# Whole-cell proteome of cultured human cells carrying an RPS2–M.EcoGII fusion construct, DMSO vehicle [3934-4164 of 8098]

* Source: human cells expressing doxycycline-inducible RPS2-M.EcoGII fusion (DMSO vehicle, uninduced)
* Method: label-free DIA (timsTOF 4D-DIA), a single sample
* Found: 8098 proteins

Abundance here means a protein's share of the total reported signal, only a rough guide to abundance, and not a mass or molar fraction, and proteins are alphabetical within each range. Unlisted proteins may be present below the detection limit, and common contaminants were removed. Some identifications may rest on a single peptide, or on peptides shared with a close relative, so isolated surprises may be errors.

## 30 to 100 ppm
gene,protein
ACYP2,Acylphosphatase-2
AFF4,AF4/FMR2 family member 4
ALKBH8,tRNA (carboxymethyluridine(34)-5-O)-methyltransferase ALKBH8
APAF1,Apoptotic protease-activating factor 1
APOBEC3C,DNA dC->dU-editing enzyme APOBEC-3C
ARHGEF12,Rho guanine nucleotide exchange factor 12
ATAD2,ATPase family AAA domain-containing protein 2
BRD1,Bromodomain-containing protein 1
CALCOCO2,Calcium-binding and coiled-coil domain-containing protein 2
CASP6,Caspase-6
CBX8,Chromobox protein homolog 8
CCDC127,Coiled-coil domain-containing protein 127
CD276,CD276 antigen
CHUK,Inhibitor of nuclear factor kappa-B kinase subunit alpha
CRELD2,Protein disulfide isomerase CRELD2
CTSC,Dipeptidyl peptidase 1
DHRS7B,Dehydrogenase/reductase SDR family member 7B
DHX40,Probable ATP-dependent RNA helicase DHX40
DIAPH3,Protein diaphanous homolog 3
ECT2,Protein ECT2
EPN1,Epsin-1
ETNK1,Ethanolamine kinase 1
EXT2,Exostosin-2
FBXO28,F-box only protein 28
FCHO2,F-BAR domain only protein 2
FHDC1,FH2 domain-containing protein 1
FHIP2A,FHF complex subunit HOOK interacting protein 2A
FNBP1,Formin-binding protein 1
GPRIN1,G protein-regulated inducer of neurite outgrowth 1
HAUS6,HAUS augmin-like complex subunit 6
HDAC3,Histone deacetylase 3
ITGA5,Integrin alpha-5
KAT2A,Histone acetyltransferase KAT2A
KIF1C,Kinesin-like protein KIF1C
LCMT1,Leucine carboxyl methyltransferase 1
MAGED4,Melanoma-associated antigen D4
MECR,"Enoyl-[acyl-carrier-protein] reductase, mitochondrial"
MEF2D,Myocyte-specific enhancer factor 2D
MZT2B/MZT2A,Mitotic-spindle organizing protein 2B
NISCH,Nischarin
OPA3,Optic atrophy 3 protein
PACS1,Phosphofurin acidic cluster sorting protein 1
PDP1,"[Pyruvate dehydrogenase [acetyl-transferring]]-phosphatase 1, mitochondrial"
PJA1,E3 ubiquitin-protein ligase Praja-1
POM121/POM121C/POM121B,Nuclear envelope pore membrane protein POM 121
PRCC,Proline-rich protein PRCC
PTPN2,Tyrosine-protein phosphatase non-receptor type 2
PTX3,Pentraxin-related protein PTX3
REL,Proto-oncogene c-Rel
RHOB,Rho-related GTP-binding protein RhoB
RMND5A,E3 ubiquitin-protein transferase RMND5A
RNF157/MGRN1,E3 ubiquitin ligase RNF157
RPS6KA5,Ribosomal protein S6 kinase alpha-5
SAP130,Histone deacetylase complex subunit SAP130
SLC6A15,Sodium-dependent neutral amino acid transporter B(0)AT2
SNX7,Sorting nexin-7
SPTY2D1,Protein SPT2 homolog
SRP19,Signal recognition particle 19 kDa protein
SRPK2,SRSF protein kinase 2
STK39,STE20/SPS1-related proline-alanine-rich protein kinase
SUN1,SUN domain-containing protein 1
TAPBP,Tapasin
TBC1D22B,TBC1 domain family member 22B
TCF7L2,Transcription factor 7-like 2
TOLLIP,Toll-interacting protein
TRMT11,tRNA (guanine(10)-N(2))-methyltransferase TRMT11
TYW3,tRNA wybutosine-synthesizing protein 3 homolog
UBP1,Upstream-binding protein 1
WDR11,WD repeat-containing protein 11
XPC,DNA repair protein complementing XP-C cells
ZNF706,Zinc finger protein 706

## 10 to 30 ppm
gene,name
ACOX1,Peroxisomal acyl-coenzyme A oxidase 1
AGPAT5,1-acyl-sn-glycerol-3-phosphate acyltransferase epsilon
ALDH4A1,"Delta-1-pyrroline-5-carboxylate dehydrogenase, mitochondrial"
AMMECR1/AMMECR1L,Nuclear protein AMMECR1
ARHGEF18,Rho guanine nucleotide exchange factor 18
ARL5B,ADP-ribosylation factor-like protein 5B
ATE1,Arginyl-tRNA--protein transferase 1
ATG2A,Autophagy-related protein 2 homolog A
B3GLCT,"Beta-1,3-glucosyltransferase"
BAG5,BAG family molecular chaperone regulator 5
BCAS3,BCAS3 microtubule associated cell migration factor
BEND3,BEN domain-containing protein 3
BIRC2/BIRC3,Baculoviral IAP repeat-containing protein 2
C1orf198,Uncharacterized protein C1orf198
C2orf69,Mitochondrial protein C2orf69
CAPN7,Calpain-7
CCDC43,Coiled-coil domain-containing protein 43
CDK16,Cyclin-dependent kinase 16
CDK5RAP1,Mitochondrial tRNA methylthiotransferase CDK5RAP1
CENPH,Centromere protein H
CEP43,Centrosomal protein 43
CEP76,Centrosomal protein of 76 kDa
CHCHD10,"Coiled-coil-helix-coiled-coil-helix domain-containing protein 10, mitochondrial"
CHPF2,Chondroitin sulfate glucuronyltransferase
CIT,Citron Rho-interacting kinase
CLPP,"ATP-dependent Clp protease proteolytic subunit, mitochondrial"
CNOT7,CCR4-NOT transcription complex subunit 7
COBL,Protein cordon-bleu
COMMD2,COMM domain-containing protein 2
COX5A,"Cytochrome c oxidase subunit 5A, mitochondrial"
CRBN,Protein cereblon
CTNNAL1,Alpha-catulin
CYBC1,Cytochrome b-245 chaperone 1
DAGLB,Diacylglycerol lipase-beta
DERPC,Decreased expression in renal and prostate cancer protein
DHODH,"Dihydroorotate dehydrogenase (quinone), mitochondrial"
DST,Dystonin
DUS1L,tRNA-dihydrouridine(16/17) synthase [NAD(P)(+)]-like
EDRF1,Erythroid differentiation-related factor 1
EEF2K,Eukaryotic elongation factor 2 kinase
EHBP1,EH domain-binding protein 1
ERC1,ELKS/Rab6-interacting/CAST family member 1
ERICH1,Glutamate-rich protein 1
EXOSC1,Exosome complex component CSL4
FAM241A,Uncharacterized protein FAM241A
FAM83D,Protein FAM83D
FASTKD5,"FAST kinase domain-containing protein 5, mitochondrial"
FECH,"Ferrochelatase, mitochondrial"
FOXO3,Forkhead box protein O3
FOXP4,Forkhead box protein P4
GADD45GIP1,Large ribosomal subunit protein mL64
GAS1,Growth arrest-specific protein 1
GOLGA5,Golgin subfamily A member 5
GOLT1B,Vesicle transport protein GOT1B
GPCPD1,Glycerophosphocholine phosphodiesterase GPCPD1
GRIPAP1,GRIP1-associated protein 1
GTPBP10,GTP-binding protein 10
HAUS1,HAUS augmin-like complex subunit 1
HOXD13,Homeobox protein Hox-D13
IFT27,Intraflagellar transport protein 27 homolog
INPP4A,Inositol polyphosphate-4-phosphatase type I A
INPPL1,"Phosphatidylinositol 3,4,5-trisphosphate 5-phosphatase 2"
INTS4,Integrator complex subunit 4
INTS8,Integrator complex subunit 8
ITPRID2,Protein ITPRID2
ITPRIPL2,"Inositol 1,4,5-trisphosphate receptor-interacting protein-like 2"
KLC3,Kinesin light chain 3
KMT2A,Histone-lysine N-methyltransferase 2A
LANCL2,LanC-like protein 2
LDLR,Low-density lipoprotein receptor
LLGL1,Lethal(2) giant larvae protein homolog 1
LRP10,Low-density lipoprotein receptor-related protein 10
MAP1A,Microtubule-associated protein 1A
MBD1,Methyl-CpG-binding domain protein 1
MFAP3,Microfibril-associated glycoprotein 3
MGST1,Microsomal glutathione S-transferase 1
MIER1,Mesoderm induction early response protein 1
MKKS,Alternative protein MKKS
MPZL1,Myelin protein zero-like protein 1
MT-CO1,Cytochrome c oxidase subunit 1
MTF2,Metal-response element-binding transcription factor 2
MTNAP1,Mitochondrial nucleoid-associated protein 1
MUS81,Structure-specific endonuclease subunit MUS81
MYO9B/MYO9A,Unconventional myosin-IXb
NAXE,NAD(P)H-hydrate epimerase
NDUFAF3,NADH dehydrogenase [ubiquinone] 1 alpha subcomplex assembly factor 3
NDUFB6,NADH dehydrogenase [ubiquinone] 1 beta subcomplex subunit 6
NDUFS8,"NADH dehydrogenase [ubiquinone] iron-sulfur protein 8, mitochondrial"
NKIRAS2,NF-kappa-B inhibitor-interacting Ras-like protein 2
NKTR,NK-tumor recognition protein
NOP9,Nucleolar protein 9
NPM3,Nucleoplasmin-3
NSMCE3,Non-structural maintenance of chromosomes element 3 homolog
NUFIP1,FMR1-interacting protein NUFIP1
OTUD5,OTU domain-containing protein 5
OVCA2,Esterase OVCA2
PALS1,Protein PALS1
PAWR,PRKC apoptosis WT1 regulator protein
PCDH7,Protocadherin-7
PCNT,Pericentrin
PFKFB3,"6-phosphofructo-2-kinase/fructose-2,6-bisphosphatase 3"
PPP4R1,Serine/threonine-protein phosphatase 4 regulatory subunit 1
PRKCA,Protein kinase C alpha type
PTPN13,Tyrosine-protein phosphatase non-receptor type 13
PTPRG,Receptor-type tyrosine-protein phosphatase gamma
RANBP6,Ran-binding protein 6
REEP6,Receptor expression-enhancing protein 6
RIMOC1,RAB7A-interacting MON1-CCZ1 complex subunit 1
RNASEH2B,Ribonuclease H2 subunit B
RNF14,E3 ubiquitin-protein ligase RNF14
RNF169,E3 ubiquitin-protein ligase RNF169
RPAIN,RPA-interacting protein
RPP25,Ribonuclease P protein subunit p25
RPUSD2,Pseudouridylate synthase RPUSD2
RUFY3,Protein RUFY3
RXRB/RXRG/RXRA,Retinoic acid receptor RXR-beta
SAC3D1,SAC3 domain-containing protein 1
SAMD4B,Protein Smaug homolog 2
SBF1,Myotubularin-related protein 5
SCAMP4,Secretory carrier-associated membrane protein 4
SDE2,Splicing regulator SDE2
SELENOT,Thioredoxin reductase-like selenoprotein T
SH3BGRL,Adapter SH3BGRL
SLAIN2,SLAIN motif-containing protein 2
SLC19A1,Reduced folate transporter
SLC39A14,Metal cation symporter ZIP14
SLC7A1,High affinity cationic amino acid transporter 1
SMC5,Structural maintenance of chromosomes protein 5
SNCA,Alpha-synuclein
SPTBN2,"Spectrin beta chain, non-erythrocytic 2"
SRSF12,Serine/arginine-rich splicing factor 12
STXBP4,Syntaxin-binding protein 4
SUN2,SUN domain-containing protein 2
TADA2B,Transcriptional adapter 2-beta
TARS3,"Threonine--tRNA ligase 2, cytoplasmic"
TFCP2/TFCP2L1,Alpha-globin transcription factor CP2
TGFBRAP1,Transforming growth factor-beta receptor-associated protein 1
THEM6,Protein THEM6
TMEM181,Transmembrane protein 181
TMEM259,Membralin
TMEM50B,Transmembrane protein 50B
TRAF6,TNF receptor-associated factor 6
TRIM3,Tripartite motif-containing protein 3
TRMT10A,tRNA methyltransferase 10 homolog A
TRMU,Mitochondrial tRNA-specific 2-thiouridylase 1
TTI2,TELO2-interacting protein 2
TTL,Tubulin--tyrosine ligase
UBIAD1,UbiA prenyltransferase domain-containing protein 1
UBR7,Putative E3 ubiquitin-protein ligase UBR7
USP33,Ubiquitin carboxyl-terminal hydrolase 33
VIPAS39,Spermatogenesis-defective protein 39 homolog
VPS13C,Intermembrane lipid transfer protein VPS13C
VTI1A,Vesicle transport through interaction with t-SNAREs homolog 1A
VWA8,von Willebrand factor A domain-containing protein 8
ZC3H4,Zinc finger CCCH domain-containing protein 4
ZMIZ1/ZMIZ2,Zinc finger MIZ domain-containing protein 1
ZNF106,Zinc finger protein 106
ZNF277,Zinc finger protein 277
ZNF318,Zinc finger protein 318
ZNF609,Zinc finger protein 609